## Human herpesvirus 1 ICP22 Transcriptional regulator ICP22

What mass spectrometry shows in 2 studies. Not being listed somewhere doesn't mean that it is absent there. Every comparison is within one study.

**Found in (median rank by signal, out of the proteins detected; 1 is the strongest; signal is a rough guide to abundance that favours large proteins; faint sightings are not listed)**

* iPSC-derived neurons (Homo sapiens with Human alphaherpesvirus 1) — #1600 of 8400 (1 study)
* monocyte-derived mature dendritic cells (Homo sapiens with Human alphaherpesvirus 2) — #1200 of 3900 (1 study)
* mature monocyte-derived dendritic cells (Homo sapiens with human herpesvirus 2) — #1300 of 3800 (1 study)
* monocyte-derived mature dendritic cells (Homo sapiens with Human alphaherpesvirus 1) — #1300 of 3900 (1 study)
* mature monocyte-derived dendritic cells (Homo sapiens with human herpesvirus 1) — #2200 of 3800 (1 study)

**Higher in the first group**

* human iPSC-derived (KOLF2.1J) neurons differentiated for 21 days; HSV-1 (MOI 0.1, 5 days) vs mock infection: 20× (n=3)
* human iPSC-derived (KOLF2.1J) neurons differentiated for 21 days; HSV-1 (MOI 1, 5 days) vs mock infection: 21× (n=3)
* human iPSC-derived (KOLF2.1J) neurons differentiated for 21 days; HSV-1 (MOI 5, 5 days) vs mock infection: 20× (n=3)
* monocyte-derived mature dendritic cells generated in culture from human blood; HSV-1 infection (8 h) vs mock infection: quantified only in HSV-1 8 h (n=3)
* monocyte-derived mature dendritic cells generated in culture from human blood; HSV-2 infection (16 h) vs mock infection: quantified only in HSV-2 16 h (n=3)